# nfsB Oxygen-insensitive NAD(P)H nitroreductase in Escherichia coli [P38489]

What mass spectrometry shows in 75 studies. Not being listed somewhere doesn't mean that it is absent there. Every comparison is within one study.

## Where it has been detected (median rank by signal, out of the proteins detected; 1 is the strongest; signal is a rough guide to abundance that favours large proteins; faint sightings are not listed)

cultured cells (Escherichia coli with Eggerthella lenta) — no. 270 of 1300 (1 study)
cultured cells (Escherichia coli with Escherichia virus T7) — no. 430 of 2700 (1 study)
cultured cells — no. 360 of 1600 (65 studies, middle half 280 to 450)
adhered cells — no. 360 of 1000 (1 study)
cultured cells (Escherichia coli with Escherichia phage hildybeyeler) — no. 620 of 2400 (1 study)
cultured cells (Escherichia coli with Piromyces finnis) — no. 540 of 1600 (1 study)
biofilm — no. 640 of 2100 (2 studies, 530 to 740)
SNU-C5 cells (Homo sapiens with Escherichia coli) — no. 4700 of 9100 (1 study)

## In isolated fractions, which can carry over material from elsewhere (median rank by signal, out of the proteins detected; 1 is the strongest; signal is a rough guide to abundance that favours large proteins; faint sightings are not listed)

cultured cells, soluble fraction — no. 260 of 2100 (1 study)
cultured cells, Tris-soluble fraction — no. 220 of 830 (1 study)
culture medium (Escherichia phage lambda with Escherichia coli) — no. 300 of 1500 (1 study)
cultured cells, insoluble fraction — no. 440 of 2100 (1 study)

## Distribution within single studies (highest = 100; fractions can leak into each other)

fractions of cultured cells: Tris-soluble fraction 100

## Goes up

biofilms of Escherichia coli strain Ec223 | TMN vs water control | 2.4x (n=4)
Escherichia coli K-12 cells growing in LB | 90 min outgrowth vs stationary phase (0 min) | 1.8x (n=2)
Escherichia coli K-12 MG1655 cells grown in Gutnick minimal medium and nitrogen-starved for 24 h | hfq deletion vs wild type | 2.3x (n=3)
Escherichia coli ATCC 25922 grown to early stationary phase in Mueller-Hinton broth | nitroxoline-resistant mutant M1 vs wild type | 4.1x (n=4)
Escherichia coli ATCC 25922 grown to early stationary phase in Mueller-Hinton broth | nitroxoline-resistant mutant M7 vs wild type | 2.4x (n=4)
Escherichia coli ATCC 25922 grown to early stationary phase in Mueller-Hinton broth | nitroxoline-resistant mutant M10 vs wild type | 4.4x (n=4)
Escherichia coli K-12 MG1655 cultures | lon E240K suppressor vs rnpA49 parent, both at 30 C | 1.6x (n=2)
Escherichia coli K-12 MG1655 cultures | lon E240K suppressor vs rnpA49 parent, both at 40 C | 1.6x (n=2)
Escherichia coli BW25113 cells grown in Mueller Hinton broth, exponential phase | tolC ybjP double deletion vs wild type, exponential phase | 2x (n=3)
human SNU-C5 colorectal cancer cells | EPEC-0 infection (2 h) vs uninfected | 13x (n=2)
human SNU-C5 colorectal cancer cells | EPEC-1 infection (2 h) vs uninfected | 67x (n=2)
human SNU-C5 colorectal cancer cells | EPEC-2 infection (2 h) vs uninfected | 53x (n=2)
human SNU-C5 colorectal cancer cells | EPEC-1 TirAA infection (2 h) vs uninfected | 83x (n=2)

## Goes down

Escherichia coli W3110 Δrha cells carrying a rhamnose-inducible expression vector, grown in LB | periplasmic hGH production (DsbA signal peptide) vs empty vector | 3.7x (n=3)
Escherichia coli K-12 MG1655 cells grown in Gutnick minimal medium and nitrogen-starved for 24 h | sdsR deletion vs wild type | 1.5x (n=3)

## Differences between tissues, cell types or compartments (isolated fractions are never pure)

Escherichia coli K-12 MG1655 cells grown in LB to early stationary phase | Tris/Triton X-100-soluble fraction vs Tris-soluble fraction | quantified only in Tris-soluble (n=3)